Chlorocebus sabaeus Folate receptor alpha (FOLR1)

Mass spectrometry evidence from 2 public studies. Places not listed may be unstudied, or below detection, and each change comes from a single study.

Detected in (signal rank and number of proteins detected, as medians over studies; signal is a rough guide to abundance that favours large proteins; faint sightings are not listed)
- Vero E6 cells: rank 3400 of 6100 (1 study)
- Vero E6 cells (Chlorocebus sabaeus with Severe acute respiratory syndrome coronavirus 2): rank 3900 of 6100 (1 study)
- COS-7 cells: rank 5500 of 7900 (1 study)